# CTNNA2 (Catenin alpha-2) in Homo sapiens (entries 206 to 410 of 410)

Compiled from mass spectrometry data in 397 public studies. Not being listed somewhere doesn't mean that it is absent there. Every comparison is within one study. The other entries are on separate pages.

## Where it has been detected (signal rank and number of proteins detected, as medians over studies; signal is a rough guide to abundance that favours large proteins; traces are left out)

mitral valve [rank 1900 of 3000 (1 study)]
HepG2 cells [rank 2500 of 4900 (6 studies, 1700 to 3800)]
MelJuso cells [rank 2100 of 3400 (1 study)]
U2OS cells [rank 2800 of 6200 (6 studies, 1800 to 4400)]
colon mucosa [rank 2200 of 3700 (2 studies)]
liver [rank 2700 of 5300 (9 studies, middle half 1500 to 3000)]
Expi293F cells [rank 2200 of 3400 (1 study)]
NB1 cells [rank 3400 of 8300 (2 studies, 2700 to 4100)]
lung tumor [rank 2200 of 3500 (1 study)]
prostate [rank 2600 of 4700 (2 studies, 840 to 4300)]
NT2-D1 cells [rank 2600 of 4800 (1 study)]
Huh7 xenograft tumor (Homo sapiens with Mus musculus) [rank 2500 of 4400 (1 study)]
germinal vesicle oocytes [rank 3000 of 6000 (1 study)]
N/TERT keratinocytes [rank 2600 of 4700 (1 study)]
PNT1A cells [rank 2800 of 5300 (1 study)]
synovial fibroblasts [rank 2500 of 4100 (2 studies, 1000 to 3900)]
pancreatic islets [rank 3300 of 6900 (1 study)]
placental villi (Homo sapiens with Zika virus) [rank 2200 of 3200 (1 study)]
Calu-3 cells [rank 3400 of 7400 (1 study)]
OV81.2 cells [rank 3400 of 7200 (1 study)]
cultured breast cell line [rank 3400 of 6900 (1 study)]
SK-N-BE(2)-C cells [rank 2800 of 4700 (1 study)]
ERα-CALUX cells [rank 2800 of 4700 (1 study)]
fibroblasts (Homo sapiens with human cytomegalovirus) [rank 3400 of 6600 (1 study)]
gingival fibroblasts (Homo sapiens with Human alphaherpesvirus 1) [rank 3000 of 5200 (1 study)]
SK-MEL-2 cells [rank 3800 of 8000 (1 study)]
Caco-2 cells (Homo sapiens with Severe acute respiratory syndrome coronavirus 2) [rank 3700 of 7400 (1 study)]
HAP1 cells [rank 4000 of 8600 (3 studies, 2300 to 5500)]
transplanted colon organoids [rank 3500 of 6700 (1 study)]
LPS141 cells [rank 3900 of 8200 (1 study)]
Caco-2 cells [rank 3600 of 6800 (3 studies, 2100 to 4500)]
colon organoids [rank 3800 of 7500 (1 study)]
SEM cells [rank 4000 of 8100 (1 study)]
NCI-H660 cells [rank 4400 of 9500 (1 study)]
cancer-associated fibroblasts [rank 3600 of 6400 (1 study)]
hTERT RPE-1 cells [rank 4000 of 7800 (2 studies, 4000 to 4100)]
testis [rank 3500 of 5700 (1 study)]
H9 embryonic stem cells [rank 3100 of 4600 (1 study)]
blastocyst [rank 3600 of 5800 (1 study)]
retinal pigment epithelium [rank 4000 of 7100 (1 study)]
SW480 cells [rank 4200 of 7900 (3 studies, 2700 to 5100)]
T-REx-293 cells [rank 3400 of 5200 (1 study)]
cancer cell lines [rank 4100 of 6900 (2 studies, 3200 to 5000)]
NCI-H2030 cells [rank 4500 of 7900 (1 study)]
jejunal enterocytes [rank 3900 of 6200 (1 study)]
K562 cells [rank 4000 of 5900 (1 study)]
placenta barrier model [rank 4400 of 7000 (1 study)]
PEO1 cells [rank 4200 of 6300 (1 study)]
jejunal mucosa [rank 4300 of 6400 (1 study)]
Huh7 cells (Homo sapiens with Severe acute respiratory syndrome coronavirus 2) [rank 4800 of 7600 (1 study)]
Jurkat cells [rank 4800 of 7500 (1 study)]
Merkel cell carcinoma xenograft tumor (Homo sapiens with Mus musculus) [rank 5700 of 11000 (1 study)]
293T cells [rank 4800 of 7600 (1 study)]
293T cells (Homo sapiens with Severe acute respiratory syndrome coronavirus 2) [rank 4900 of 7600 (1 study)]
mesenchymal stem cells [rank 4700 of 6800 (1 study)]
liver metastasis [rank 4800 of 7000 (1 study)]
HEK293 Flp-In cells [rank 5300 of 8400 (1 study)]
kidney tubular epithelial cells [rank 6200 of 9200 (1 study)]

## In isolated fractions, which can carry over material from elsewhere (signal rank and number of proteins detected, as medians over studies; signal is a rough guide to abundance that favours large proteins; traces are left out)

cerebral cortex, synaptoneurosomes [rank 190 of 5400 (1 study)]
Kelly cells, plasma membrane [rank 160 of 3400 (1 study)]
angular gyrus, Sarkosyl-soluble fraction [rank 180 of 4000 (1 study)]
SK-N-BE(2)-C cells, plasma membrane [rank 210 of 4900 (1 study)]
glioblastoma cells, mitochondria-associated membranes [rank 270 of 7500 (1 study)]
IMR-5 cells, plasma membrane [rank 230 of 4500 (1 study)]
NBL-S cells, plasma membrane [rank 260 of 4800 (1 study)]
NB-EBC1 cells, plasma membrane [rank 280 of 5000 (1 study)]
lens, urea-insoluble fraction [rank 90 of 400 (1 study)]
iPSC-derived motor neurons, synaptosomes [rank 270 of 3300 (1 study)]
OVCAR-8 cells, cell surface [rank 180 of 1300 (1 study)]
neuroblastoma xenograft, plasma membrane [rank 350 of 4300 (1 study)]
IMR-90 cells, insoluble fraction [rank 500 of 7300 (1 study)]
fetal cortex cerebroids, insoluble extracellular matrix fraction [rank 300 of 2500 (1 study)]
angular gyrus, sarkosyl-insoluble fraction [rank 530 of 7500 (1 study)]
SH-SY5Y cells, mitochondria [rank 400 of 3000 (1 study)]
retina, RIPA buffer extract [rank 510 of 4600 (1 study)]
brain, sarkosyl-insoluble fraction [rank 390 of 2500 (1 study)]
MCF-12F cells, mitochondria [rank 370 of 2100 (1 study)]
fetal cortex cerebroids, soluble ECM fraction [rank 430 of 2800 (1 study)]
cerebral cortex, insoluble fraction [rank 280 of 1200 (1 study)]
RL95-2 cells, extracellular vesicles [rank 310 of 1400 (1 study)]
brain, extracellular matrix [rank 300 of 1200 (1 study)]
iPSC-derived cortical neurons, insoluble fraction [rank 510 of 3200 (1 study)]
spinal cord, synaptoneurosomes [rank 670 of 5500 (1 study)]
T47D cells, mitochondria [rank 410 of 2100 (1 study)]
MDA-MB-231 cells, mitochondria [rank 420 of 2100 (1 study)]
cerebral organoids, extracellular vesicles [rank 340 of 1300 (1 study)]
fetal cortex cerebroids, cellular CHAPS-soluble fraction [rank 530 of 2700 (1 study)]
white matter, extracellular vesicles [rank 620 of 3500 (1 study)]
cerebral cortex, microvessels [rank 830 of 6100 (1 study)]
brain, extracellular vesicles [rank 560 of 2400 (2 studies, 200 to 920)]
cerebral cortex, sarkosyl-insoluble fraction [rank 490 of 1800 (1 study)]
hippocampus, RIPA buffer extract [rank 750 of 4200 (1 study)]
SH-SY5Y cells, plasma membrane [rank 800 of 4600 (1 study)]
HBEC34-KT cells, culture medium [rank 840 of 5000 (1 study)]
hippocampus, lysis buffer extract [rank 790 of 4300 (1 study)]
Caco-2 cells, culture medium [rank 590 of 2000 (1 study)]
NLF cells, plasma membrane [rank 880 of 4300 (1 study)]
iPSC-derived astrocytes, extracellular vesicles [rank 810 of 3600 (1 study)]
fibroblasts, organelles [rank 1300 of 6700 (1 study)]
NCCIT cells, membranes [rank 1000 of 3400 (1 study)]
fibroblasts, organelles (Homo sapiens with Murine respirovirus) [rank 1400 of 6700 (1 study)]
16HBE14o- cells, microvesicles (Homo sapiens with Mycobacteroides abscessus) [rank 1200 of 4500 (1 study)]
naive pluripotent stem cells, chromatin [rank 1400 of 5600 (1 study)]
A549 cells, early endosomes (Homo sapiens with Influenza A virus) [rank 2100 of 7400 (1 study)]

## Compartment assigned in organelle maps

plasma membrane [HCC827 cells, NCI-H322 cells, HEK293 cells, CFBE41o- cells]

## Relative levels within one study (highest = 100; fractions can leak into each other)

prostate cancer cell lines 100, upper aerodigestive tract cancer cell lines 89, esophagus cancer cell lines 65, large intestine cancer cell lines 62, down to haematopoietic and lymphoid cancer cell lines 17
embryoid bodies 100, induced pluripotent stem cells 18, foreskin fibroblasts 16
embryoid bodies 100, embryonic stem cells 29, foreskin fibroblasts 28
A431 cells 100, MCF7 cells 56, LPS141 cells 47, NCI-H1975 cells 41, down to Jurkat cells 4

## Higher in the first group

DZNep vs vehicle, mock-infected [human A549-ACE2 cells]: 1.5x (n=4)
day 43 vs day 0 of differentiation [human cerebral organoids derived from stem cells]: 1.6x (n=4)
day 70 vs day 0 of differentiation [human cerebral organoids derived from stem cells]: 1.9x (n=4)
day 120 vs day 0 of differentiation [human cerebral organoids derived from stem cells]: 2.1x (n=4)
cortical organoids (IDMA medium) vs undifferentiated iPSCs [10-week cortical organoids differentiated from human induced pluripotent stem cells vs human induced pluripotent stem cells (UCLiOO017-A-1 line)]: quantified only in IDMA organoid (n=3)
cortical organoids (BrainPhys medium) vs undifferentiated iPSCs [10-week cortical organoids differentiated from human induced pluripotent stem cells vs human induced pluripotent stem cells (UCLiOO017-A-1 line)]: quantified only in BrainPhys organoid (n=3)
14 days of differentiation (PBS) vs undifferentiated [human neural stem cells differentiated in culture for 14 days vs human neural stem cells in culture]: 6.7x (n=3)
embryoid bodies vs iPSCs [embryoid bodies differentiated from human hi12 iPSCs vs human hi12 induced pluripotent stem cells]: 5.3x (n=3)
embryoid body differentiation vs undifferentiated stem cells [embryoid bodies differentiated from human H9 embryonic stem cells vs human H9 embryonic stem cells]: 3.3x (n=3)
embryoid body differentiation vs undifferentiated stem cells [embryoid bodies differentiated from human HS980 embryonic stem cells vs human HS980 embryonic stem cells]: 1.6x (n=3)
elesclomol with CuCl2 vs vehicle (DMSO) [human HT-1080 fibrosarcoma cells]: 1.5x (n=3)
PSTK knockout vs wild type, both treated with BSO [human HT-1080 cells]: 1.7x (n=5)
PHLDA1 silencing vs control shRNA [human IMR-32 neuroblastoma cells stably transduced with shRNA lentivirus]: 1.7x (n=5)
induced hepatocytes vs iPSCs, both control [induced hepatocytes differentiated from human iPSCs in culture vs human induced pluripotent stem cells]: 2.1x (n=5)
Ngn2-induced neurons (18 days) vs hiPSCs [human hiPSC-derived Ngn2-induced neurons vs human hiPSCs]: 41x (n=2)
day 6 vs day 0 of neuronal differentiation [H9 human embryonic stem cells differentiating into induced neurons by NGN2 induction]: 1.7x (n=2)
day 8 vs day 0 of neuronal differentiation [H9 human embryonic stem cells differentiating into induced neurons by NGN2 induction]: 2.6x (n=2)
day 10 vs day 0 of neuronal differentiation [H9 human embryonic stem cells differentiating into induced neurons by NGN2 induction]: 3.4x (n=2)
day 12 vs day 0 of neuronal differentiation [H9 human embryonic stem cells differentiating into induced neurons by NGN2 induction]: 4.4x (n=2)
9 days of differentiation vs undifferentiated iPSCs [human iPSC-derived NGN2-induced glial-free excitatory neurons (igNeurons) differentiated from iPSCs]: 3.4x (n=3)
day 15 vs day 9 of differentiation [human iPSC-derived NGN2-induced glial-free excitatory neurons (igNeurons) differentiated from iPSCs]: 1.7x (n=3)
day 40 neurons vs undifferentiated iPSCs [human iPSC-derived NGN2-induced glial-free excitatory neurons (igNeurons) differentiated from iPSCs]: 7.9x (n=3)
iPSC 201B7 vs parental dermal fibroblasts [human induced pluripotent stem cells 201B7 vs human dermal fibroblasts HDF1388 in culture]: 2.6x (n=3)
day 17 of differentiation vs day 0 [human induced pluripotent stem cells differentiated into keratinocytes in culture]: 2.8x (n=5)
day 7 of neuronal differentiation vs undifferentiated iPSCs [human KOLF2.1J iPSCs differentiated into neurons in culture]: 18x (n=5)
day 10 of neuronal differentiation vs undifferentiated iPSCs [human KOLF2.1J iPSCs differentiated into neurons in culture]: 25x (n=5)
day 14 of neuronal differentiation vs undifferentiated iPSCs [human KOLF2.1J iPSCs differentiated into neurons in culture]: 31x (n=5)
day 21 of neuronal differentiation vs undifferentiated iPSCs [human KOLF2.1J iPSCs differentiated into neurons in culture]: 35x (n=5)
day 28 of neuronal differentiation vs undifferentiated iPSCs [human KOLF2.1J iPSCs differentiated into neurons in culture]: 36x (n=5)
day 5 vs day 3 of doxycycline-induced NGN3 differentiation [human NGN3-inducible iPSC-derived neurons (NGN3m line) differentiated in culture]: 3.5x (n=3)
day 15 of differentiation vs day 0, wild type [human LUHMES cells differentiated towards neurons in culture]: 3.6x (n=3)
large cell neuroendocrine carcinoma vs adenocarcinoma [early-stage non-small cell lung cancer tumours]: 2x (n=10)
miR-200c knockout vs wild type, both treated with 5 µM doxorubicin for 6 h [human MCF7 breast cancer cells]: 1.9x (n=3)
palbociclib (7 days) vs DMSO, in serum-containing medium [human MDA-MB-231 breast cancer cells]: 1.8x (n=2)
palbociclib (7 days) vs DMSO, serum-free medium for the last 24 h [human MDA-MB-231 breast cancer cells]: 1.4x (n=3)
differentiation time point 10 vs time point 1 [human iPSC-derived patterned motor neurons]: 6.6x (n=2)
neural progenitor cells vs pluripotent stem cells [neural progenitor cells differentiated from human induced pluripotent stem cells vs human induced pluripotent stem cells]: quantified only in NPC (n=6)
3D neurosphere culture vs 2D monolayer culture [iPSC-derived neural stem cells from human donors]: 1.6x (n=5)
retinoic acid (7 days) vs vehicle [human SH-SY5Y neuroblastoma cells]: 1.8x (n=3)
differentiated vs undifferentiated, wild type [human SH-SY5Y neuroblastoma cells]: 5.7x (n=3)
retinoic acid in 10% FBS for 6 days vs undifferentiated [human SH-SY5Y neuroblastoma cells]: 1.7x (n=3)
retinoic acid then retinoic acid plus TPA in 10% FBS for 6 days vs undifferentiated [human SH-SY5Y neuroblastoma cells]: 1.6x (n=3)
retinoic acid in 3% FBS for 6 days vs undifferentiated [human SH-SY5Y neuroblastoma cells]: 2.2x (n=3)
retinoic acid then retinoic acid plus TPA in 3% FBS for 6 days vs undifferentiated [human SH-SY5Y neuroblastoma cells]: 1.6x (n=3)
day 90 vs day 60 [intact dorsal forebrain-enriched telencephalic organoids grown from human H9 embryonic stem cells]: 1.3x (n=3)
MS chronic inactive lesion vs control white matter [laser-microdissected formalin-fixed post-mortem human brain tissue]: 3.1x (n=3)

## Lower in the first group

22Rv1 prostate cancer cells vs benign RWPE-1 cells, both in MEM [human 22Rv1 prostate cancer cells vs human RWPE-1 benign prostate epithelial cells]: 1.6x (n=3)
influenza A virus infection (18 h) vs mock [human A549 cells]: 3x (n=3)
toxic epidermal necrolysis vs healthy skin [pan-cytokeratin-positive keratinocytes laser-microdissected from FFPE skin biopsies of people]: 2.2x (n=5)
HSV-1 infection 36 h vs 0 h [human gingival fibroblasts cultured in vitro]: 1.6x (n=3)
HSV-1 infection 48 h vs 0 h [human gingival fibroblasts cultured in vitro]: 1.6x (n=3)
HSV-1 infection 72 h vs 0 h [human gingival fibroblasts cultured in vitro]: 1.6x (n=3)
5 µM FRB44 vs untreated [patient-derived GNS166 glioma stem cells cultured as adherent neural stem cell cultures]: 1.7x (n=4)
CSC-enriched spheroids in serum-free 3D culture vs adherent parental cells in serum-containing medium [human HCT116 colorectal cancer cells]: 1.7x (n=3)
lesional psoriasis skin vs healthy control skin [laser-microdissected inner epidermis (excluding stratum corneum) of human skin biopsies]: 2.9x (n=8)
TNFα and IL-1β stimulation (14 days) vs unstimulated [small extracellular vesicles from the supernatant of human iPSC-derived astrocytes]: 4.5x (n=5)
day 60 vs day 5 of maturation, cTnC D65A mutant [human iPSC-derived cardiomyocytes]: 2.2x (n=3)
middle-aged (48-64 years) vs young (18-22 years) transparent lenses [urea-insoluble fraction of human lenses]: 11x (n=4)
apalutamide-resistant vs parental [human LNCaP prostate cancer cells grown in 2D culture]: quantified only in Parental 2D (n=3)
squamous cell carcinoma vs adenocarcinoma [primary non-small cell lung tumours from patients]: 4.3x (n=24)
palbociclib (7 days) vs DMSO [serum-free culture medium of human MDA-MB-231 breast cancer cells]: 1.3x (n=3)
formalin-fixed paraffin-embedded vs fresh frozen preservation [WHO grade I meningioma tumour tissue from patients]: 1.9x (n=8)
day 10 vs day 1 of differentiation, with IGF1 [primary human myotubes differentiated in culture from skeletal muscle myoblasts in serum-free medium]: 1.7x (n=4)
day 120 vs day 40 in hSYN1::dTomato+ neurons [hSYN1::dTomato-positive cells FACS-sorted from telencephalic organoids grown from human H9 dual reporter stem cells]: 1.4x (n=3)
wheldone (1 µM, 24 h) vs DMSO [human OV231 ovarian cancer cells]: 1.9x (n=3)
pancreatic ductal adenocarcinoma vs normal [formalin-fixed paraffin-embedded pancreas tissue from people]: 1.8x (n=9)
PC3 prostate cancer cells vs benign RWPE-1 cells, both in MEM [human PC3 prostate cancer cells vs human RWPE-1 benign prostate epithelial cells]: quantified only in RWPE-1 MEM (n=3)
12 h after enzymatic dissociation vs undissociated monolayer [human induced pluripotent stem cell-derived retinal pigment epithelium monolayers]: 1.4x (n=3)
KSFM vs MEM culture medium in RWPE-1 cells [human RWPE-1 benign prostate epithelial cells]: 1.5x (n=3)
heterozygous USP7 knockout vs wild type, differentiated [human SH-SY5Y neuroblastoma cells]: 2.2x (n=3)
FT671 vs DMSO, undifferentiated [human SH-SY5Y neuroblastoma cells]: 1.8x (n=3)
SW620 vs SW480 cells [human SW620 colorectal adenocarcinoma cells vs human SW480 colorectal adenocarcinoma cells]: 1.7x (n=3)
stage T1 grade 2-3 vs stage Ta grade 1 tumours [urothelial bladder cancer tissue from patients]: 3.8x (n=6)
stage T2-T3 grade 3 vs stage Ta grade 1 tumours [urothelial bladder cancer tissue from patients]: 3.7x (n=6)

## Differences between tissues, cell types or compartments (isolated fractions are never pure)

density fraction 4 (endo-lysosomal-enriched EVs) vs fraction 1 (plasma membrane-enriched EVs) [extracellular vesicles isolated by density gradient from postmortem brain tissue of individuals with Alzheimer's disease]: 2.5x higher (n=8)
density fraction 8 vs fraction 1 [extracellular vesicles isolated by density gradient from postmortem brain tissue of individuals with Alzheimer's disease]: 2.5x higher (n=5)
isolated cerebral vessels vs bulk cortical tissue [cortical brain tissue of healthy adult humans]: 2.1x lower (n=4)
cultured fibroblasts vs cultured keratinocytes [Homo sapiens]: 2.9x lower (n=5)
hiPS cells vs HEK293 cells, both carrying inducible KRAB-dCas9 [Homo sapiens]: 4.1x higher (n=3)
neurites vs somata, wild-type ZNF804A [Homo sapiens iPSC-derived cortical neurons]: 1.6x higher (n=5)
MCF-7 vs HEK293 cells [Homo sapiens]: 2.2x higher (n=3)
nucleus vs whole cell input [human neural stem cells]: 1.7x higher (n=4)
nucleus vs cytosol [human neural stem cells]: 1.9x higher (n=4)
hSYN1::dTomato+ neurons vs SOX2::EGFP+ progenitors at day 40 [Homo sapiens]: 1.8x higher (n=3)
hSYN1::dTomato+ neurons vs SOX2::EGFP+ progenitors at day 60 [Homo sapiens]: 2.4x higher (n=3)
hSYN1::dTomato+ neurons vs SOX2::EGFP+ progenitors at day 90 [Homo sapiens]: 1.6x higher (n=3)
islets vs exocrine tissue, non-pregnant [Homo sapiens]: 1.9x lower (n=6)
small extracellular vesicles vs cell lysate [human SW620 colorectal cancer cells]: 16x higher (n=3)
large extracellular vesicles vs cell lysate [human SW620 colorectal cancer cells]: 15x higher (n=3)
small membrane-bound remnants vs cell lysate [human SW620 colorectal cancer cells]: 4x higher (n=3)

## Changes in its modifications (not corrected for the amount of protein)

S640 phosphorylation (P26232): 10 µM L41 (72 h) vs untreated [human U251 glioblastoma cells]: 2.2x higher (n=4)
S640 phosphorylation (P26232): 10 µM ALGERNON (72 h) vs untreated [human U251 glioblastoma cells]: 1.5x lower (n=4)
S651 phosphorylation (P26232): vvDD-IL2 vaccinia virus infection vs mock [human PANC-1 pancreatic carcinoma cells]: 1.5x lower (n=4)
S939 phosphorylation (P26232): 1 day vs 0 min of differentiation [human pluripotent stem cells differentiating into cerebral organoids]: 1.5x higher (n=4)
S939 phosphorylation (P26232): 4 days vs 0 min of differentiation [human pluripotent stem cells differentiating into cerebral organoids]: 3.7x higher (n=4)
S939 phosphorylation (P26232): 8 days vs 0 min of differentiation [human pluripotent stem cells differentiating into cerebral organoids]: 5.9x higher (n=4)